== Homo sapiens MICU1 (Calcium uptake protein 1, mitochondrial) [Q9BPX6] (entries 1 to 241 of 482) ==

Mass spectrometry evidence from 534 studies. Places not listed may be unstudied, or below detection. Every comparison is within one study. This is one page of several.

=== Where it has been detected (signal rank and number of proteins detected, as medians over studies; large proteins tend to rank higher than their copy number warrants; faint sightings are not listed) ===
- valve interstitial cells; #1100 of 7600 (1 study)
- A549-hACE2 cells; #1100 of 6700 (1 study)
- A549-hACE2 cells (Homo sapiens with Severe acute respiratory syndrome coronavirus 2); #1100 of 6700 (1 study)
- N/TERT-1 keratinocytes; #1200 of 6900 (1 study)
- 1BR3-hTERT cells; #1200 of 7400 (1 study)
- fibroblasts (Homo sapiens with Human betaherpesvirus 5); #1200 of 6900 (1 study)
- VL-17A cells; #1200 of 6100 (1 study)
- hTERT RPE-1 cells; #1400 of 7800 (2 studies, 1200 to 1500)
- blood platelets; #1000 of 3700 (2 studies, 880 to 1100)
- proximal tubular epithelial cells; #1400 of 6400 (1 study)
- ovarian clear cell carcinoma cells; #1500 of 6100 (1 study)
- Calu-3 cells (Homo sapiens with Severe acute respiratory syndrome coronavirus 2); #1600 of 7400 (3 studies, 1400 to 2300)
- retinal pigment epithelium; #1600 of 7100 (1 study)
- Calu-3 cells; #1700 of 7400 (2 studies, 1200 to 2200)
- HFFF-TERT fibroblasts (Homo sapiens with human cytomegalovirus); #1700 of 7300 (1 study)
- A-498 cells; #1700 of 7400 (1 study)
- bile duct; #1400 of 4600 (1 study)
- pleura; #1500 of 5500 (1 study)
- HFFF2 cells (Homo sapiens with Human betaherpesvirus 5); #1700 of 6800 (1 study)
- midbrain organoids; #1600 of 6300 (1 study)
- SNU-C5 cells (Homo sapiens with Escherichia coli); #2100 of 9100 (1 study)
- occipital artery; #1400 of 4200 (1 study)
- HFFF-TERT fibroblasts (Homo sapiens with Human betaherpesvirus 5); #1800 of 7000 (2 studies, 1800 to 1900)
- MKN45 cells; #1100 of 2400 (1 study)
- HaCaT cells (Homo sapiens with Human alphaherpesvirus 1); #1700 of 5800 (1 study)
- HFFF2 cells; #1800 of 6700 (1 study)
- SNU-C5 cells; #2000 of 8000 (1 study)
- glioblastoma stem cells; #1100 of 2500 (1 study)
- iPSC-derived cardioids; #1600 of 4600 (1 study)
- HBLAK cells; #1200 of 2400 (1 study)
- Flp-In T-REx 293 cells; #2100 of 8300 (1 study)
- KM12L4a cells; #1800 of 5600 (1 study)
- DAOY cells; #2000 of 7000 (1 study)
- mesenchymal stem cells; #1900 of 6300 (3 studies, 1800 to 2600)
- fibroblasts (Homo sapiens with Murine respirovirus); #2100 of 7300 (1 study)
- prefrontal cortex; #2300 of 8500 (1 study)
- iPSC-derived neural cells; #2300 of 8300 (1 study)
- HSMM-C3 cells; #1600 of 4100 (1 study)
- fibroblasts; #2100 of 6800 (5 studies, 470 to 3100)
- NUGC-4 cells; #1300 of 2300 (1 study)
- A549 cells (Homo sapiens with Severe acute respiratory syndrome coronavirus 2); #2000 of 6000 (2 studies, 1600 to 2500)
- OCI-Ly1 cells; #2400 of 7900 (1 study)
- astrocytes (Homo sapiens with Human immunodeficiency virus 1 with Severe acute respiratory syndrome coronavirus 2); #2000 of 5600 (1 study)
- HK-2 cells (Homo sapiens with Severe acute respiratory syndrome coronavirus 2); #1800 of 4300 (1 study)
- RKO cells; #2300 of 7300 (3 studies, 2000 to 4500)
- foreskin fibroblasts; #2300 of 7200 (1 study)
- astrocytes; #2000 of 5600 (1 study)
- 293T cells; #2400 of 7600 (1 study)
- osteoblasts; #2300 of 7100 (1 study)
- NALM-6 cells; #2500 of 8100 (1 study)
- craniopharyngioma; #2000 of 5300 (1 study)
- BT-549 cells; #2400 of 7200 (2 studies, 2000 to 2800)
- 293T cells (Homo sapiens with Severe acute respiratory syndrome coronavirus 2); #2400 of 7600 (1 study)
- platelets; #1700 of 3500 (4 studies, 840 to 2100)
- GP2d cells; #2200 of 6200 (1 study)
- blood neutrophils; #1700 of 3800 (9 studies, middle half 1400 to 2500)
- cerebellum; #1600 of 3100 (2 studies, 1300 to 1800)
- dermal microvascular endothelial cells; #2300 of 6500 (1 study)
- astrocytes (Homo sapiens with Severe acute respiratory syndrome coronavirus 2); #2200 of 5600 (1 study)
- RH36 cells; #1900 of 4300 (1 study)
- SK-OV-3 cells; #2100 of 4800 (1 study)
- temporal artery; #1900 of 4200 (1 study)
- CD4+ T cells; #2600 of 7700 (1 study)
- coronary artery smooth muscle cells; #1900 of 4000 (1 study)
- enteroids; #2400 of 6300 (1 study)
- muscle-tendon tissue; #1700 of 3000 (1 study)
- Huh7 cells (Homo sapiens with Severe acute respiratory syndrome coronavirus 2); #2700 of 7600 (1 study)
- entorhinal cortex; #2200 of 4800 (1 study)
- A549 cells (Homo sapiens with Human adenovirus C serotype 5); #2300 of 5600 (1 study)
- SF188 cells; #1700 of 2800 (1 study)
- soleus muscle; #2200 of 4700 (2 studies, 1200 to 3100)
- CD4+ CAR-T cells; #2300 of 5100 (1 study)
- Caco-2 cells; #2400 of 5800 (2 studies, 2000 to 2800)
- HFE145 cells; #1600 of 2400 (1 study)
- A549 cells; #2600 of 6700 (20 studies, middle half 2200 to 3100)
- bladder cancer cell lines; #2200 of 4900 (1 study)
- iPSC-derived dopaminergic neurons; #3000 of 8800 (1 study)
- SEM cells; #2900 of 8100 (1 study)
- T-REx-293 cells; #2700 of 7100 (2 studies, 2500 to 2900)
- OVSAHO cells; #2300 of 5000 (1 study)
- pancreatic tumor; #3000 of 8200 (2 studies, 2300 to 3600)
- MDA-MB-415 cells; #2100 of 4000 (1 study)
- lung; #3200 of 9800 (2 studies, 3000 to 3500)
- ARPE-19 cells; #3000 of 8300 (1 study)
- BE(2)-C cells; #2800 of 7400 (1 study)
- OVCAR-8 cells; #2700 of 6600 (1 study)
- organotypic epidermis; #2700 of 6700 (1 study)
- gastric cancer cell lines; #2900 of 7500 (1 study)
- 22Rv1 cells; #2700 of 6700 (3 studies, 2300 to 3900)
- bone marrow mesenchymal stem cells; #2800 of 7100 (1 study)
- intestinal epithelial cell monolayers; #2500 of 5500 (1 study)
- HLE-B3 cells; #2300 of 4600 (1 study)
- KM12C cells; #2800 of 6800 (1 study)
- kidney tubular epithelial cells; #3200 of 9200 (1 study)
- low-grade serous ovarian cancer cells; #2000 of 3400 (1 study)
- pericytes; #2700 of 6500 (1 study)
- HFFF-TERT fibroblasts (Homo sapiens with Vaccinia virus); #2800 of 6900 (2 studies, 2300 to 3400)
- monocyte-derived macrophages; #2000 of 3400 (5 studies, 1600 to 4400)
- THP-1 cells; #2700 of 6100 (5 studies, 2300 to 4200)
- HFFF-TERT fibroblasts; #2800 of 6900 (2 studies, 2300 to 3300)
- MAST109 cells; #3200 of 8700 (1 study)
- Caco-2 cells (Homo sapiens with Severe acute respiratory syndrome coronavirus 2); #2500 of 5200 (3 studies, 2000 to 3200)
- A549 cells (Homo sapiens with Influenza A virus); #2900 of 7100 (4 studies, 1500 to 3700)
- cancer-associated fibroblasts; #2800 of 6700 (2 studies, 2500 to 3100)
- OECM-1 cells; #2800 of 6700 (1 study)
- NCI-H929 cells; #3200 of 8500 (1 study)
- U937 cells; #2900 of 7300 (1 study)
- myospheres; #1700 of 2500 (1 study)
- NB1 cells; #3200 of 8300 (2 studies, 2100 to 4200)
- skeletal muscle; #2000 of 3200 (5 studies, 1100 to 2200)
- TEX cells; #2900 of 6800 (1 study)
- neutrophils; #1900 of 2900 (5 studies, 1600 to 2700)
- A549-ACE2 cells; #2700 of 6000 (2 studies, 2400 to 3000)
- prostate cancer organoids; #2900 of 7100 (1 study)
- fibroblasts (Homo sapiens with human cytomegalovirus); #2900 of 6600 (1 study)
- colon goblet cells; #2900 of 6800 (1 study)
- jejunal enterocytes; #2800 of 6200 (1 study)
- low-grade serous ovarian carcinoma cell lines; #2600 of 5500 (1 study)
- KM12SM cells; #2900 of 6700 (1 study)
- RD cells; #3100 of 7700 (2 studies, 2000 to 4300)
- pancreatic cancer cells; #2300 of 4000 (1 study)
- iPSC-derived astrocytes; #3000 of 6800 (4 studies, 1800 to 4600)
- AsPC-1 cells; #3000 of 6700 (1 study)
- osteosarcoma cells; #3100 of 7100 (1 study)
- Mast97 cells; #3400 of 8700 (1 study)
- HaCaT cells; #3200 of 7700 (2 studies, 1800 to 4600)
- synovial fibroblasts; #2800 of 6000 (1 study)
- SKOV3-IP1 cells; #2900 of 6300 (1 study)
- NCI-H1975 cells; #3300 of 7900 (1 study)
- skin mast cells; #2000 of 2900 (1 study)
- BT-20 cells; #2900 of 6000 (2 studies, 2400 to 3300)
- luminal progenitor cells; #2800 of 5800 (1 study)
- pancreas; #2900 of 6200 (1 study)
- HPAC cells; #2900 of 6100 (1 study)
- peripheral blood mononuclear cells; #3000 of 6300 (3 studies, 1700 to 4000)
- pancreatic neuroendocrine neoplasm; #3100 of 7000 (1 study)
- low-density neutrophils; #2100 of 3200 (1 study)
- HMC3 cells; #3400 of 8100 (2 studies)
- LM2 cells; #3200 of 7400 (1 study)
- A549-ACE2 cells (Homo sapiens with Severe acute respiratory syndrome coronavirus 2); #2900 of 6000 (2 studies, 2800 to 3100)
- adipose tissue mast cells; #2100 of 3000 (1 study)
- PEO1 cells; #3000 of 6300 (1 study)
- cervical squamous cell carcinoma cells; #3000 of 6300 (1 study)
- IGROV1 cells; #2700 of 5200 (1 study)
- giant cell tumor of bone cells; #3200 of 7000 (1 study)
- LS180 cells; #3900 of 11000 (1 study)
- perirhinal cortex; #2700 of 4900 (1 study)
- SUM159PT cells; #3200 of 7200 (1 study)
- Hep3B2.1-7 cells; #3100 of 6600 (1 study)
- colorectal cancer organoids; #3000 of 6300 (2 studies, 2600 to 3500)
- KMS-34 cells; #2600 of 4700 (1 study)
- MCF-7 cells; #3200 of 6900 (13 studies, middle half 2300 to 3800)
- pancreatic tumor epithelium; #2200 of 3200 (1 study)
- skin tumor; #3100 of 6500 (1 study)
- Huh7 cells (Homo sapiens with MERS coronavirus); #3200 of 6900 (1 study)
- hippocampal graft (Homo sapiens with Mus musculus); #3400 of 7600 (1 study)
- double-positive cells; #2900 of 5800 (1 study)
- KCNR cells; #3600 of 8700 (1 study)
- THP-1 macrophages; #2900 of 5600 (3 studies, 1600 to 3200)
- pericytes (Homo sapiens with Human immunodeficiency virus 1 with Severe acute respiratory syndrome coronavirus 2); #3100 of 6500 (1 study)
- transplanted colon organoids; #3200 of 6700 (1 study)
- iPSC-derived retinal pigment epithelium; #3400 of 7600 (1 study)
- cancer cell lines; #3300 of 6900 (2 studies, 3200 to 3300)
- bone marrow mesenchymal stromal cells; #2700 of 4800 (2 studies, 2300 to 3200)
- THP-1 macrophages (Homo sapiens with Vaccinia virus); #3300 of 7200 (1 study)
- iPSC-derived astrocytes (Homo sapiens with JC polyomavirus); #3400 of 7600 (1 study)
- pelvis; #2900 of 5400 (1 study)
- white matter; #3300 of 6900 (1 study)
- pericytes (Homo sapiens with Severe acute respiratory syndrome coronavirus 2); #3200 of 6500 (1 study)
- SNU-423 cells; #3200 of 6600 (1 study)
- MM.1S cells; #3000 of 5900 (3 studies, 2600 to 3100)
- liver spheroids; #3100 of 5900 (1 study)
- NCI-H660 cells; #3900 of 9500 (1 study)
- keratinocytes; #2600 of 4300 (1 study)
- Flp-In 293 cells; #3500 of 7700 (1 study)
- OCI-AML3 cells; #3100 of 6000 (1 study)
- SW620 cells; #3300 of 6800 (3 studies, 3000 to 4100)
- cultured adipocytes; #3100 of 6000 (1 study)
- MDA-MB-468 cells; #3700 of 8800 (2 studies, 3700 to 3800)
- intestinal organoid monolayers (Homo sapiens with microbial community); #3200 of 6300 (1 study)
- induced hepatocytes; #3100 of 5900 (1 study)
- A549-ACE2 cells (Homo sapiens with Severe acute respiratory syndrome-related coronavirus); #3000 of 5700 (1 study)
- H441 cells; #3500 of 7600 (3 studies, 1800 to 4800)
- OV231 cells; #3400 of 7200 (1 study)
- HEK293 Flp-In cells; #3700 of 8400 (1 study)
- HEK293 cells; #3400 of 7100 (27 studies, middle half 2800 to 4300)
- GSC456 glioblastoma stem cells; #3400 of 7000 (1 study)
- neurons; #3100 of 5800 (1 study)
- kidney tubulointerstitium; #3400 of 6800 (1 study)
- TIG-3 cells; #3300 of 6700 (1 study)
- prostate cancer cells; #3700 of 8400 (2 studies, 3100 to 4400)
- PL-21 cells; #3100 of 5700 (1 study)
- temporal cortex; #3000 of 5300 (1 study)
- MCF7 and T47D cells; #3500 of 7400 (1 study)
- HFF-1 cells; #3500 of 7200 (2 studies, 3200 to 3800)
- Panc 10.05 cells; #3100 of 5500 (1 study)
- JJN-3 cells; #3800 of 8400 (1 study)
- MDA-MB-231 cells; #3200 of 6000 (14 studies, middle half 3000 to 4000)
- coronary artery endothelial cells; #2900 of 4800 (1 study)
- T47D cells; #3300 of 6400 (2 studies, 2500 to 4100)
- embryoid bodies; #3500 of 7200 (1 study)
- BLM cells; #3700 of 7700 (1 study)
- A375 cells; #3700 of 8000 (3 studies, 3600 to 4900)
- MIA PaCa-2 cells; #3500 of 6800 (5 studies, 2200 to 5200)
- UM-UC-3 cells; #3000 of 5200 (1 study)
- Ishikawa cells; #3500 of 6800 (1 study)
- U2OS cells; #3600 of 7000 (10 studies, middle half 2500 to 4000)
- HCT116 cells; #3500 of 6700 (9 studies, middle half 3300 to 4000)
- metastatic pancreatic ductal adenocarcinoma tumor; #3600 of 7000 (1 study)
- LS174T cells; #3300 of 6000 (1 study)
- SET-2 cells; #3300 of 5900 (1 study)
- colorectal tumor; #4300 of 10000 (1 study)
- bronchoalveolar lavage fluid; #2900 of 4600 (1 study)
- MOLT-4 cells; #3200 of 5600 (2 studies, 3000 to 3400)
- HFF-1 cells (Homo sapiens with Human betaherpesvirus 5); #3100 of 5100 (1 study)
- induced pluripotent stem cells; #3800 of 7700 (11 studies, middle half 3300 to 4500)
- glioblastoma cells; #4000 of 8700 (2 studies, 3100 to 5000)
- telencephalic organoids; #3300 of 5900 (1 study)
- embryonic stem cells; #3700 of 7200 (5 studies, 2400 to 4800)
- KM12 cells; #3200 of 5500 (2 studies, 2700 to 3700)
- TT cells; #3900 of 8100 (1 study)
- dermal fibroblasts; #3300 of 5800 (6 studies, 1700 to 4000)
- HAP1 cells; #3800 of 7400 (6 studies, 2800 to 4900)
- NB4 cells; #3100 of 4900 (2 studies, 2100 to 4000)
- stem cell-derived cerebral organoids; #3300 of 5600 (1 study)
- LS1034 cells; #3900 of 7900 (1 study)
- LNCaP cells; #3900 of 7700 (2 studies, 3400 to 4400)
- HUVEC; #3800 of 7500 (4 studies, 2200 to 4400)
- HCCLM3 cells; #3400 of 5800 (1 study)
- MCF10A cells; #3800 of 7400 (3 studies, 3400 to 4500)
- cerebral organoids; #3900 of 7800 (1 study)
- hepatic stellate cells; #3600 of 6400 (1 study)
- tumor pericytes; #3300 of 5600 (1 study)
- lung tumor; #3600 of 6600 (2 studies, 2700 to 4500)
- HepAD38 cells; #3000 of 4400 (1 study)
- kidney; #3300 of 5400 (2 studies, 2800 to 3800)
- Hs 578T cells; #3300 of 5600 (2 studies, 3100 to 3600)
- limbal epithelial stem cells; #2900 of 4100 (1 study)
- blood outgrowth endothelial cells; #4100 of 8300 (1 study)
- KBM-7 cells; #3900 of 7500 (1 study)
- liver; #3000 of 4600 (3 studies, 1600 to 5300)